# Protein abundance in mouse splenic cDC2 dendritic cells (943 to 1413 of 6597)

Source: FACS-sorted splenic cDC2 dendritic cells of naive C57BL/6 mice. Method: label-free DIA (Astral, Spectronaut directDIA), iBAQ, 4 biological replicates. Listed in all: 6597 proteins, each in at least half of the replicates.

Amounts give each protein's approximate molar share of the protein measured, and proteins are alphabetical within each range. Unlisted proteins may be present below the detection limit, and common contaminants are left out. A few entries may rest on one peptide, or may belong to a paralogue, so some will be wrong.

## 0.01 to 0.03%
Abce1 [P61222]
Acad9 [Q8JZN5]
Acadvl [P50544]
Acot1 [O55137]
Acot9 [Q9R0X4]
Acp1 [Q9D358]
Ada [P03958]
Adk [P55264]
Adprh [P54923]
Adrm1 [Q9JKV1]
Adss1 [P28650]
Aifm1 [Q9Z0X1]
Aimp1 [P31230]
Aldh3a2 [P47740]
Alox5ap [P30355]
Ankrd13a [Q80UP5]
Ap1g1 [P22892]
Ap2m1 [P84091]
Aprt [P08030]
Arf4 [P61750]
Arhgap17 [Q3UIA2]
Arpp19 [P56212]
Asl [Q91YI0]
Atp1b3 [P97370]
Atp2a2 [O55143]
Atp5if1 [O35143]
Atp6v1d [P57746]
Atp6v1g1 [Q9CR51]
Bax [Q07813]
Blmh [Q8R016]
Bphl [Q8R164]
Bri3bp [Q8BXV2]
Brix1 [Q9DCA5]
Ca1 [P13634]
Camk2d [Q6PHZ2]
Capn2 [O08529]
Capns1 [O88456]
Casp6 [O08738]
Casp8 [O89110]
Cast [P51125]
Ccdc124 [Q9D8X2]
Cd180 [Q62192]
Cd2ap [Q9JLQ0]
Cd48 [P18181]
Cdipt [Q8VDP6]
Cdv3 [Q4VAA2]
Cel [Q64285]
Cela1 [Q91X79]
Cela3b [Q9CQ52]
Chchd3 [Q9CRB9]
Chd4 [Q6PDQ2]
Chmp3 [Q9CQ10]
Chordc1 [Q9D1P4]
Cisd1 [Q91WS0]
Clint1 [Q99KN9]
Cmpk2 [Q3U5Q7]
Cnpy3 [Q9DAU1]
Copb2 [O55029]
Cope [O89079]
Cops4 [O88544]
Cops6 [O88545]
Cox6c [Q9CPQ1]
Cpa1 [Q7TPZ8]
Cpb1 [B2RS76]
Creld2 [Q9CYA0]
Cryl1 [Q99KP3]
Ctbp1 [O88712]
Ctrb1 [Q9CR35]
Ctsg [P28293]
Ctsh [P49935]
Cwc15 [Q9JHS9]
Cyba [Q61462]
Cybb [Q61093]
Cyfip1 [Q7TMB8]
Dad1 [P61804]
Dbt [P53395]
Ddb1 [Q3U1J4]
Ddx23 [D3Z0M9]
Ddx46 [Q569Z5]
Ddx6 [P54823]
Decr1 [Q9CQ62]
Denr [Q9CQJ6]
Dhrs4 [Q99LB2]
Diaph1 [O08808]
Dkc1 [Q9ESX5]
Dnaja1 [P63037]
Dock8 [Q8C147]
Dpm1 [O70152]
Dr1 [Q91WV0]
Dsp [E9Q557]
Ebp [P70245]
Eci1 [P42125]
Ehd1 [Q9WVK4]
Ehd4 [Q9EQP2]
Eif1a [Q60872]
Eif3c [Q8R1B4]
Eif3m [Q99JX4]
Erap1 [Q9EQH2]
Erlin2 [Q8BFZ9]
Etf1 [Q8BWY3]
Fam32a [Q9CR80]
Fnbp1 [Q80TY0]
Fscn1 [Q61553]
Gart [Q64737]
Gdi1 [P50396]
Ggct [Q9D7X8]
Gimap7 [Q8R379]
Git2 [Q9JLQ2]
Glb1 [P23780]
Glg1 [Q61543]
Glo1 [Q9CPU0]
Gmppb [Q8BTZ7]
Gnb1 [P62874]
Gnpda1 [O88958]
Grpel1 [Q99LP6]
Gsdmd [Q9D8T2]
Gstm1 [P10649]
Gtf2b [P62915]
Gtf2f2 [Q8R0A0]
Hcfc1 [Q61191]
Hm13 [Q9D8V0]
Hmgn5 [Q9JL35]
Hpcal1 [P62748]
Hsd17b11 [Q9EQ06]
Ifi203 [O35368]
Ikzf1 [Q03267]
Il16 [O54824]
Isyna1 [Q9JHU9]
Itgam [P05555]
Kmo [Q91WN4]
Kpna4 [O35343]
Kynu [Q9CXF0]
Letm1 [Q9Z2I0]
Lipa [Q9Z0M5]
Lrrc47 [Q505F5]
Luc7l [Q9CYI4]
Lzic [Q8K3C3]
Map4 [P27546]
Mat2b [Q99LB6]
Mbnl1 [Q9JKP5]
Mcm2 [P97310]
Mcm4 [P49717]
Mcm6 [P97311]
Metap2 [O08663]
Mlec [Q6ZQI3]
Ms4a1 [P19437]
mt-Co3 [P00416]
Mta2 [Q9R190]
Mtarc2 [Q922Q1]
Mthfd1l [Q3V3R1]
Myl12a [Q6ZWQ9]
Myo1f [P70248]
Nampt [Q99KQ4]
Nasp [Q99MD9]
Ncf2 [O70145]
Ndufa12 [Q7TMF3]
Ndufa9 [Q9DC69]
Ndufb7 [Q9CR61]
Ndufb9 [Q9CQJ8]
Ndufs5 [Q99LY9]
Ndufs7 [Q9DC70]
Ndufv1 [Q91YT0]
Nfkb2 [Q9WTK5]
Nipsnap3b [Q9CQE1]
Nmi [O35309]
Nmral1 [Q8K2T1]
Nnt [Q61941]
Nol7 [Q9D7Z3]
Npepps [Q11011]
Nsun2 [Q1HFZ0]
Nudt16l1 [Q8VHN8]
Nudt3 [Q9JI46]
Nudt5 [Q9JKX6]
Nup210 [Q9QY81]
Nup62 [Q63850]
Otulinl [Q3TVP5]
Oxct1 [Q9D0K2]
P01631, Ig kappa chain V-II region 26-10
Pacsin2 [Q9WVE8]
Pafah1b1 [P63005]
Pak1 [O88643]
Parvg [Q9ERD8]
Pdcd5 [P56812]
Pdcd6 [P12815]
Pfkl [P12382]
Pgm1 [Q9D0F9]
Pgm2 [Q7TSV4]
Pip4k2b [Q80XI4]
Plekho2 [Q8K124]
Plpbp [Q9Z2Y8]
Pml [Q60953]
Pmm2 [Q9Z2M7]
Pmpcb [Q9CXT8]
Pnn [O35691]
Polr2c [P97760]
Polr2e [Q80UW8]
Ppa2 [Q91VM9]
Ppm1g [Q61074]
Ppp1cb [P62141]
Ppp1r18 [Q8BQ30]
Ppp1r8 [Q8R3G1]
Pqbp1 [Q91VJ5]
Prep [Q9QUR6]
Prpf31 [Q8CCF0]
Prpf40a [Q9R1C7]
Prpsap2 [Q8R574]
Psat1 [Q99K85]
Psmd1 [Q3TXS7]
Psmd4 [O35226]
Psmd5 [Q8BJY1]
Psmd8 [Q9CX56]
Pycr2 [Q922Q4]
Pym1 [Q8CHP5]
Rab35 [Q6PHN9]
Rab43 [Q8CG50]
Rab5b [P61021]
Rad21 [Q61550]
Rad23a [P54726]
Rangap1 [P46061]
Rap1gds1 [E9Q912]
Rassf2 [Q8BMS9]
Raver1 [Q9CW46]
Rbbp7 [Q60973]
Rbm17 [Q8JZX4]
Rbm25 [B2RY56]
Rel [P15307]
Rela [Q04207]
Rexo2 [Q9D8S4]
Rhou [Q9EQT3]
Rnmt [Q9D0L8]
Rnpep [Q8VCT3]
Rpa1 [Q8VEE4]
Rpl7l1 [Q9D8M4]
Rps6ka3 [P18654]
RtcA [Q9D7H3]
S100a11 [P50543]
Safb2 [Q80YR5]
Sar1b [Q9CQC9]
Sart3 [Q9JLI8]
Sgpl1 [Q8R0X7]
Sh3glb1 [Q9JK48]
Skap2 [Q3UND0]
Smchd1 [Q6P5D8]
Smndc1 [Q8BGT7]
Sms [P97355]
Smu1 [Q3UKJ7]
Snrpf [P62307]
Snrpg [P62309]
Sp110 [Q8BVK9]
Sptan1 [P16546]
Srp68 [Q8BMA6]
Srp72 [F8VQC1]
Stat3 [P42227]
Stk10 [O55098]
Stom [P54116]
Stoml2 [Q99JB2]
Stxbp2 [Q64324]
Sugt1 [Q9CX34]
Supt5h [O55201]
Swap70 [Q6A028]
Tap2 [P36371]
Tars1 [Q9D0R2]
Tcof1 [O08784]
Tecr [Q9CY27]
Themis2 [Q91YX0]
Thrap3 [Q569Z6]
Thy1 [P01831]
Tiprl [Q8BH58]
Tmem43 [Q9DBS1]
Tnfaip8 [Q921Z5]
Ttr [P07309]
Txn [P10639]
Uba3 [Q8C878]
Ube2z [Q3UE37]
Ublcp1 [Q8BGR9]
Uchl5 [Q9WUP7]
Ugp2 [Q91ZJ5]
Umps [P13439]
Uso1 [Q9Z1Z0]
Usp14 [Q9JMA1]
Vamp8 [O70404]
Vav1 [P27870]
Vps4b [P46467]
Vta1 [Q9CR26]
Wars1 [P32921]
Wdr5 [P61965]
Xrn2 [Q9DBR1]
Yars1 [Q91WQ3]
Ybx3 [Q9JKB3]
Znf593 [Q9DB42]

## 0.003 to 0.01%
Aars1 [Q8BGQ7]
Abcf1 [Q6P542]
Aco1 [P28271]
Acp5 [Q05117]
Add1 [Q9QYC0]
Adprs [Q8CG72]
Ahcyl2 [Q68FL4]
Ahnak [E9Q616]
Ak3 [Q9WTP7]
Aldh16a1 [Q571I9]
Aldh1b1 [Q9CZS1]
Ankrd44 [B2RXR6]
Anpep [P97449]
Apip [Q9WVQ5]
Apmap [Q9D7N9]
Arhgef6 [Q8K4I3]
Arl3 [Q9WUL7]
Asrgl1 [Q8C0M9]
Atl3 [Q91YH5]
Atp1a1 [Q8VDN2]
Atp1a2 [Q6PIE5]
Atp5me [Q06185]
Bacc1 [Q9DCT6]
Baz1b [Q9Z277]
Btf3 [Q64152]
Caprin1 [Q60865]
Ccdc12 [Q8R344]
Cd79a [P11911]
Cetn2 [Q9R1K9]
Cirbp [P60824]
Cmas [Q99KK2]
Crip2 [Q9DCT8]
Cyth4 [Q80YW0]
Dctn3 [Q9Z0Y1]
Dffa [O54786]
Dhrs7 [Q9CXR1]
Dpf2 [Q61103]
Dync1i2 [O88487]
Ebna1bp2 [Q9D903]
Ehd3 [Q9QXY6]
Eif3k [Q9DBZ5]
Eif4g1 [Q6NZJ6]
Eif5b [Q05D44]
Eml4 [Q3UMY5]
Epb41l2 [O70318]
Erp27 [Q9D8U3]
Fdps [Q920E5]
Fdxr [Q61578]
Fgb [Q8K0E8]
Fgg [Q8VCM7]
Fkbp5 [Q64378]
Flii [Q9JJ28]
Gabpa [Q00422]
Galk1 [Q9R0N0]
Gars1 [Q9CZD3]
Gfus [P23591]
Gmps [Q3THK7]
Gna13 [P27601]
Gps1 [Q99LD4]
Grap2 [O89100]
Grhpr [Q91Z53]
Grk2 [Q99MK8]
Gstm2 [P15626]
H2-DMb1 [P35737]
Hdlbp [Q8VDJ3]
Hnrnpll [Q921F4]
Hp [Q61646]
Ifi204 [P0DOV2]
Ifi211 [P0DOV1]
Ik [Q9Z1M8]
Ipo5 [Q8BKC5]
Kcnab2 [P62482]
Kif5b [Q61768]
Lamp2 [P17047]
Lamtor3 [O88653]
Lmna [P48678]
Lsm2 [O35900]
Mad2l1 [Q9Z1B5]
Man2b1 [O09159]
Mars1 [Q68FL6]
Mob4 [Q6PEB6]
Mogs [Q80UM7]
Mpc2 [Q9D023]
Mpdu1 [Q9R0Q9]
Mpeg1 [A1L314]
Mri1 [Q9CQT1]
Mrto4 [Q9D0I8]
Mydgf [Q9CPT4]
Myg1 [Q9JK81]
Naaa [Q9D7V9]
Nadk [P58058]
Nceh1 [Q8BLF1]
Ndufa6 [Q9CQZ5]
Ndufb11 [O09111]
Ndufs4 [Q9CXZ1]
Necap2 [Q9D1J1]
Nek7 [Q9ES74]
Nipsnap2 [O55126]
Npepl1 [Q6NSR8]
Nrf1 [Q9WU00]
Nucb1 [Q02819]
Nudt21 [Q9CQF3]
Nup93 [Q8BJ71]
Nxf1 [Q99JX7]
Oas1a [P11928]
Ociad1 [Q9CRD0]
Ostc [Q78XF5]
Oxsr1 [Q6P9R2]
P01634, Ig kappa chain V-V region MOPC 21
Pccb [Q99MN9]
Pck2 [Q8BH04]
Pds5a [Q6A026]
Pds5b [Q4VA53]
Pebp1 [P70296]
Pfkp [Q9WUA3]
Pgp [Q8CHP8]
Phpt1 [Q9DAK9]
Pin4 [Q9CWW6]
Pitpnb [P53811]
Plaa [P27612]
Plrg1 [Q922V4]
Poldip3 [Q8BG81]
Por [P37040]
Ppp1r11 [Q8K1L5]
Ppp6c [Q9CQR6]
Preb [Q9WUQ2]
Prpf38a [Q4FK66]
Prpf38b [Q80SY5]
Prtn3 [Q61096]
Psmb7 [P70195]
Psph [Q99LS3]
Ptrh2 [Q8R2Y8]
Pygl [Q9ET01]
Qars1 [Q8BML9]
Rab11fip1 [Q9D620]
Rab3d [P35276]
Ranbp3 [Q9CT10]
Rap2c [Q8BU31]
Rigi [Q6Q899]
Rnf114 [Q9ET26]
Rp2 [Q9EPK2]
Rrbp1 [Q99PL5]
Rrs1 [Q9CYH6]
Sacm1l [Q9EP69]
Safb [D3YXK2]
Sart1 [Q9Z315]
Sec23b [Q9D662]
Sec31a [Q3UPL0]
Sf3b6 [P59708]
Sirpa [P97797]
Slc25a13 [Q9QXX4]
Slc25a20 [Q9Z2Z6]
Smarcb1 [Q9Z0H3]
Smarce1 [O54941]
Snap29 [Q9ERB0]
Snx1 [Q9WV80]
Snx9 [Q91VH2]
Sod2 [P09671]
Spag9 [Q58A65]
Sptbn1 [Q62261]
Srprb [P47758]
Stat5b [P42232]
Stk3 [Q9JI10]
Surf6 [P70279]
Tbp [P29037]
Tfeb [Q9R210]
Timm50 [Q9D880]
Tmem109 [Q3UBX0]
Trappc3 [O55013]
Trex1 [Q91XB0]
Tsnax [Q9QZE7]
Ttc38 [A3KMP2]
U2af1l4 [Q8BGJ9]
Ubxn1 [Q922Y1]
Ufd1 [P70362]
Usp39 [Q3TIX9]
Usp7 [Q6A4J8]
Vamp3 [P63024]
Vps26b [Q8C0E2]
Yy1 [Q00899]
Zmpste24 [Q80W54]